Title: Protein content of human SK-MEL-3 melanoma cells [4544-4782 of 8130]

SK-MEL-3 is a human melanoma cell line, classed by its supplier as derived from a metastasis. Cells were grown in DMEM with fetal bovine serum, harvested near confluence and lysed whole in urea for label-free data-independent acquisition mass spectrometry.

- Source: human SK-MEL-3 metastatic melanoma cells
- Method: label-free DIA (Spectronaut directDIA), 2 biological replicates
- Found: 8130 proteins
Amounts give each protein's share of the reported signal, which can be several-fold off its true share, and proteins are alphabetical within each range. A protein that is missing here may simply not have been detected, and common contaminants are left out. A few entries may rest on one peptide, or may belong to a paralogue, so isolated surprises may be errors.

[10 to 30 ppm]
gene,accession,name
ADK,P55263,Adenosine kinase
AFF4,Q9UHB7,AF4/FMR2 family member 4
AGO1,Q9UL18,Protein argonaute-1
ALG6,Q9Y672,"Dolichyl pyrophosphate Man9GlcNAc2 alpha-1,3-glucosyltransferase"
ALG8,Q9BVK2,"Dolichyl pyrophosphate Glc1Man9GlcNAc2 alpha-1,3-glucosyltransferase"
AMACR,Q9UHK6,Alpha-methylacyl-CoA racemase
AMPH,P49418,Amphiphysin
APAF1,O14727,Apoptotic protease-activating factor 1
ARFIP2,P53365,Arfaptin-2
ARID1B,Q8NFD5,AT-rich interactive domain-containing protein 1B
ARL8A,Q96BM9,ADP-ribosylation factor-like protein 8A
ARRB1,P49407,Beta-arrestin-1
ATG7,O95352,Ubiquitin-like modifier-activating enzyme ATG7
BAG5,Q9UL15,BAG family molecular chaperone regulator 5
BCHE,P06276,Cholinesterase
BCR,P11274,Breakpoint cluster region protein
BICD1,Q96G01,Protein bicaudal D homolog 1
BLOC1S2,Q6QNY1,Biogenesis of lysosome-related organelles complex 1 subunit 2
BLOC1S5,Q8TDH9,Biogenesis of lysosome-related organelles complex 1 subunit 5
BRAP,Q7Z569,BRCA1-associated protein
BRD2,P25440,Bromodomain-containing protein 2
BRD8,Q9H0E9,Bromodomain-containing protein 8
BSDC1,Q9NW68,BSD domain-containing protein 1
BST2,Q10589,Bone marrow stromal antigen 2
CANT1,Q8WVQ1,Soluble calcium-activated nucleotidase 1
CARMIL1,Q5VZK9,F-actin-uncapping protein LRRC16A
CASK,O14936,Peripheral plasma membrane protein CASK
CASKIN2,Q8WXE0,Caskin-2
CASP8,Q14790,Caspase-8
CAVIN1,Q6NZI2,Caveolae-associated protein 1
CCDC59,Q9P031,Thyroid transcription factor 1-associated protein 26
CCDC9B,Q6ZUT6,Coiled-coil domain-containing protein 9B
CD99L2,Q8TCZ2,CD99 antigen-like protein 2
CDH2,P19022,Cadherin-2
CHD1L,Q86WJ1,Chromodomain-helicase-DNA-binding protein 1-like
CHD3,Q12873,Chromodomain-helicase-DNA-binding protein 3
CHM,P24386,Rab proteins geranylgeranyltransferase component A 1
CHMP1A,Q9HD42,Charged multivesicular body protein 1a
CHURC1,Q8WUH1,Protein Churchill
CISD3,P0C7P0,"CDGSH iron-sulfur domain-containing protein 3, mitochondrial"
CLIP2,Q9UDT6,CAP-Gly domain-containing linker protein 2
CLP1,Q92989,Polyribonucleotide 5'-hydroxyl-kinase Clp1
CNOT10,Q9H9A5,CCR4-NOT transcription complex subunit 10
COMMD7,Q86VX2,COMM domain-containing protein 7
CRBN,Q96SW2,Protein cereblon
CRLF3,Q8IUI8,Cytokine receptor-like factor 3
CRYZL1,O95825,Quinone oxidoreductase-like protein 1
CSRP2,Q16527,Cysteine and glycine-rich protein 2
CTAGE8/CTAGE4,P0CG41,cTAGE family member 8
CTTNBP2NL,Q9P2B4,CTTNBP2 N-terminal-like protein
CYB5A,P00167,Cytochrome b5
CYP20A1,Q6UW02,Cytochrome P450 20A1
CYP2U1,Q7Z449,Cytochrome P450 2U1
DDX55,Q8NHQ9,ATP-dependent RNA helicase DDX55
DERPC,P0CG12,Decreased expression in renal and prostate cancer protein
DHRS7B,Q6IAN0,Dehydrogenase/reductase SDR family member 7B
DNAJC2,Q99543,DnaJ homolog subfamily C member 2
DPCD,Q9BVM2,Protein DPCD
DYNC2I1,Q8WVS4,Cytoplasmic dynein 2 intermediate chain 1
E2F1,Q01094,Transcription factor E2F1
EDEM3,Q9BZQ6,ER degradation-enhancing alpha-mannosidase-like protein 3
EHBP1L1,Q8N3D4,EH domain-binding protein 1-like protein 1
ELOA,Q14241,Elongin-A
ERBB3,P21860,Receptor tyrosine-protein kinase erbB-3
ERCC1,P07992,DNA excision repair protein ERCC-1
ERCC2,P18074,General transcription and DNA repair factor IIH helicase subunit XPD
ERI1,Q8IV48,3'-5' exoribonuclease 1
FAM20C,Q8IXL6,Extracellular serine/threonine protein kinase FAM20C
FAP,Q12884,Prolyl endopeptidase FAP
FHIP2A,Q5W0V3,FHF complex subunit HOOK interacting protein 2A
FHL1,Q13642,Four and a half LIM domains protein 1
FNBP1,Q96RU3,Formin-binding protein 1
FNDC3A,Q9Y2H6,Fibronectin type-III domain-containing protein 3A
GALNT7,Q86SF2,N-acetylgalactosaminyltransferase 7
GGCX,P38435,Vitamin K-dependent gamma-carboxylase
GNPNAT1,Q96EK6,Glucosamine 6-phosphate N-acetyltransferase
GOLGA5,Q8TBA6,Golgin subfamily A member 5
GPALPP1,Q8IXQ4,GPALPP motifs-containing protein 1
GPATCH11,Q8N954,G patch domain-containing protein 11
GPHN,Q9NQX3,Gephyrin
GTF2H3,Q13889,General transcription factor IIH subunit 3
GUF1,Q8N442,"Translation factor GUF1, mitochondrial"
H6PD,O95479,GDH/6PGL endoplasmic bifunctional protein
HELZ,P42694,Probable helicase with zinc finger domain
HINT3,Q9NQE9,Adenosine 5'-monophosphoramidase HINT3
IBA57,Q5T440,"Iron-sulfur cluster assembly factor IBA57, mitochondrial"
IBTK,Q9P2D0,Inhibitor of Bruton tyrosine kinase
IFIT5,Q13325,Interferon-induced protein with tetratricopeptide repeats 5
IKBKB,O14920,Inhibitor of nuclear factor kappa-B kinase subunit beta
INTS8,Q75QN2,Integrator complex subunit 8
IQCC,Q4KMZ1,IQ domain-containing protein C
IRF3,Q14653,Interferon regulatory factor 3
ISG20,Q96AZ6,Interferon-stimulated gene 20 kDa protein
ITSN1,Q15811,Intersectin-1
JAM3,Q9BX67,Junctional adhesion molecule C
KATNA1,O75449,Katanin p60 ATPase-containing subunit A1
KATNAL1,Q9BW62,Katanin p60 ATPase-containing subunit A-like 1
KCTD2,Q14681,BTB/POZ domain-containing protein KCTD2
KIAA1191,Q96A73,Putative monooxygenase p33MONOX
KIF1A,Q12756,Kinesin-like protein KIF1A
KIF3B,O15066,Kinesin-like protein KIF3B
KIF5C,O60282,Kinesin heavy chain isoform 5C
KRI1,Q8N9T8,Protein KRI1 homolog
KYAT1,Q16773,Kynurenine--oxoglutarate transaminase 1
LITAF,Q99732,Lipopolysaccharide-induced tumor necrosis factor-alpha factor
LOXL2,Q9Y4K0,Lysyl oxidase homolog 2
LRCH3,Q96II8,DISP complex protein LRCH3
LRRC8A,Q8IWT6,Volume-regulated anion channel subunit LRRC8A
MAP7D2,Q96T17,MAP7 domain-containing protein 2
MARCHF5,Q9NX47,E3 ubiquitin-protein ligase MARCHF5
MED17,Q9NVC6,Mediator of RNA polymerase II transcription subunit 17
MED27,Q6P2C8,Mediator of RNA polymerase II transcription subunit 27
MED8,Q96G25,Mediator of RNA polymerase II transcription subunit 8
MET,P08581,Hepatocyte growth factor receptor
METTL14,Q9HCE5,N(6)-adenosine-methyltransferase non-catalytic subunit METTL14
METTL16,Q86W50,RNA N(6)-adenosine-methyltransferase METTL16
METTL2B,Q6P1Q9,tRNA N(3)-cytidine methyltransferase METTL2B
MFSD5,Q6N075,Molybdate-anion transporter
MIA2,Q96PC5,Melanoma inhibitory activity protein 2
MMTAG2,Q9BU76,Multiple myeloma tumor-associated protein 2
MOB2,Q70IA6,MOB kinase activator 2
MPHOSPH8,Q99549,M-phase phosphoprotein 8
MRM2,Q9UI43,"rRNA methyltransferase 2, mitochondrial"
MRPL33,O75394,Large ribosomal subunit protein bL33m
MRPL42,Q9Y6G3,Large ribosomal subunit protein mL42
MRS2,Q9HD23,"Magnesium transporter MRS2 homolog, mitochondrial"
MTFR2,Q6P444,Mitochondrial fission regulator 2
MTIF3,Q9H2K0,"Translation initiation factor IF-3, mitochondrial"
NCKIPSD,Q9NZQ3,NCK-interacting protein with SH3 domain
NEMF,O60524,Ribosome quality control complex subunit NEMF
NOL4L,Q96MY1,Nucleolar protein 4-like
NOL7,Q9UMY1,U3 small nucleolar RNA-associated protein NOL7
NRBF2,Q96F24,Nuclear receptor-binding factor 2
NSMCE3,Q96MG7,Non-structural maintenance of chromosomes element 3 homolog
NTAN1,Q96AB6,Protein N-terminal asparagine amidohydrolase
NXT1,Q9UKK6,NTF2-related export protein 1
OSBPL10,Q9BXB5,Oxysterol-binding protein-related protein 10
P3H4,Q92791,Endoplasmic reticulum protein SC65
PABIR1,Q96E09,PPP2R1A-PPP2R2A-interacting phosphatase regulator 1
PAXBP1,Q9Y5B6,PAX3- and PAX7-binding protein 1
PDCD2L,Q9BRP1,Programmed cell death protein 2-like
PDE6D,O43924,"Retinal rod rhodopsin-sensitive cGMP 3',5'-cyclic phosphodiesterase subunit delta"
PEX5,P50542,Peroxisomal targeting signal 1 receptor
PI4KB,Q9UBF8,Phosphatidylinositol 4-kinase beta
PLEKHF2,Q9H8W4,Pleckstrin homology domain-containing family F member 2
PNPLA7,Q6ZV29,Patatin-like phospholipase domain-containing protein 7
PNPLA8,Q9NP80,Calcium-independent phospholipase A2-gamma
POLR3A,O14802,DNA-directed RNA polymerase III subunit RPC1
POU2F1,P14859,"POU domain, class 2, transcription factor 1"
PPIL2,Q13356,RING-type E3 ubiquitin-protein ligase PPIL2
PPP2R1B,P30154,Serine/threonine-protein phosphatase 2A 65 kDa regulatory subunit A beta isoform
PPP4R1,Q8TF05,Serine/threonine-protein phosphatase 4 regulatory subunit 1
PPP4R3B,Q5MIZ7,Serine/threonine-protein phosphatase 4 regulatory subunit 3B
PRKAR1A,P10644,cAMP-dependent protein kinase type I-alpha regulatory subunit
PRORP,O15091,Mitochondrial ribonuclease P catalytic subunit
PTDSS2,Q9BVG9,Phosphatidylserine synthase 2
PTK7,Q13308,Inactive tyrosine-protein kinase 7
PTPRD,P23468,Receptor-type tyrosine-protein phosphatase delta
PTRH1,Q86Y79,Peptidyl-tRNA hydrolase
QNG1,Q5T6V5,Queuosine 5'-phosphate N-glycosylase/hydrolase
QPCTL,Q9NXS2,Glutaminyl-peptide cyclotransferase-like protein
QRSL1,Q9H0R6,"Glutamyl-tRNA(Gln) amidotransferase subunit A, mitochondrial"
RAB33A,Q14088,Ras-related protein Rab-33A
RABIF,P47224,Guanine nucleotide exchange factor MSS4
RAD9A,Q99638,Cell cycle checkpoint control protein RAD9A
RFX5,P48382,DNA-binding protein RFX5
RHOB,P62745,Rho-related GTP-binding protein RhoB
RMC1,Q96DM3,Regulator of MON1-CCZ1 complex
RNF170,Q96K19,E3 ubiquitin-protein ligase RNF170
RNF181,Q9P0P0,E3 ubiquitin-protein ligase RNF181
RNGTT,O60942,mRNA-capping enzyme
RPIA,P49247,Ribose-5-phosphate isomerase
RPL37,P61927,Large ribosomal subunit protein eL37
RPS6KA5,O75582,Ribosomal protein S6 kinase alpha-5
RPS6KB1,P23443,Ribosomal protein S6 kinase beta-1
RRP7A,Q9Y3A4,Ribosomal RNA-processing protein 7 homolog A
RSRC2,Q7L4I2,Arginine/serine-rich coiled-coil protein 2
SBNO1,A3KN83,Protein strawberry notch homolog 1
SEPHS2,Q99611,"Selenide, water dikinase 2"
SETD1A,O15047,Histone-lysine N-methyltransferase SETD1A
SETD3,Q86TU7,Actin-histidine N-methyltransferase
SH3GLB2,Q9NR46,Endophilin-B2
SHCBP1,Q8NEM2,SHC SH2 domain-binding protein 1
SLBP,Q14493,Histone RNA hairpin-binding protein
SLC19A2,O60779,Thiamine transporter 1
SLC26A6,Q9BXS9,Solute carrier family 26 member 6
SLC52A2,Q9HAB3,"Solute carrier family 52, riboflavin transporter, member 2"
SLC5A6,Q9Y289,Sodium-dependent multivitamin transporter
SMAD5,Q99717,Mothers against decapentaplegic homolog 5
SMC6,Q96SB8,Structural maintenance of chromosomes protein 6
SMPD4,Q9NXE4,Sphingomyelin phosphodiesterase 4
SNAPC4,Q5SXM2,snRNA-activating protein complex subunit 4
SNRNP27,Q8WVK2,U4/U6.U5 small nuclear ribonucleoprotein 27 kDa protein
SNX7,Q9UNH6,Sorting nexin-7
SORBS1,Q9BX66,Sorbin and SH3 domain-containing protein 1
STK26,Q9P289,Serine/threonine-protein kinase 26
SV2A,Q7L0J3,Synaptic vesicle glycoprotein 2A
SVIL,O95425,Supervillin
SYNPO,Q8N3V7,Synaptopodin
TAB1,Q15750,TGF-beta-activated kinase 1 and MAP3K7-binding protein 1
TARBP1,Q13395,tRNA (guanosine(18)-2'-O)-methyltransferase TARBP1
TBC1D17,Q9HA65,TBC1 domain family member 17
TBP,P20226,TATA-box-binding protein
TCAF1,Q9Y4C2,TRPM8 channel-associated factor 1
TCIRG1,Q13488,V-type proton ATPase 116 kDa subunit a 3
TFAP2A,P05549,Transcription factor AP-2-alpha
TGFB1I1,O43294,Transforming growth factor beta-1-induced transcript 1 protein
TIMM10B,Q9Y5J6,Mitochondrial import inner membrane translocase subunit Tim10 B
TJAP1,Q5JTD0,Tight junction-associated protein 1
TLE3,Q04726,Transducin-like enhancer protein 3
TMA16,Q96EY4,Translation machinery-associated protein 16
TMEM167B,Q9NRX6,Protein kish-B
TMEM208,Q9BTX3,Transmembrane protein 208
TMEM63B,Q5T3F8,Mechanosensitive cation channel TMEM63B
TOP2A,P11388,DNA topoisomerase 2-alpha
TOR3A,Q9H497,Torsin-3A
TRADD,Q15628,Tumor necrosis factor receptor type 1-associated DEATH domain protein
TRAPPC13,A5PLN9,Trafficking protein particle complex subunit 13
TRAPPC6B,Q86SZ2,Trafficking protein particle complex subunit 6B
TRAPPC8,Q9Y2L5,Trafficking protein particle complex subunit 8
TRIM11,Q96F44,E3 ubiquitin-protein ligase TRIM11
TRMT5,Q32P41,tRNA (guanine(37)-N(1))-methyltransferase
TRUB2,O95900,"Pseudouridylate synthase TRUB2, mitochondrial"
UHRF1,Q96T88,E3 ubiquitin-protein ligase UHRF1
USP13,Q92995,Ubiquitin carboxyl-terminal hydrolase 13
USP22,Q9UPT9,Ubiquitin carboxyl-terminal hydrolase 22
USP34,Q70CQ2,Ubiquitin carboxyl-terminal hydrolase 34
VIRMA,Q69YN4,Protein virilizer homolog
VPS8,Q8N3P4,Vacuolar protein sorting-associated protein 8 homolog
WBP4,O75554,WW domain-binding protein 4
WDR37,Q9Y2I8,WD repeat-containing protein 37
WDR45,Q9Y484,WD repeat domain phosphoinositide-interacting protein 4
WDR7,Q9Y4E6,WD repeat-containing protein 7
WIPI1,Q5MNZ9,WD repeat domain phosphoinositide-interacting protein 1
WRNIP1,Q96S55,ATPase WRNIP1
ZCCHC3,Q9NUD5,Zinc finger CCHC domain-containing protein 3
ZFP91,Q96JP5,E3 ubiquitin-protein ligase ZFP91
ZFYVE1,Q9HBF4,Zinc finger FYVE domain-containing protein 1
ZNF330,Q9Y3S2,Zinc finger protein 330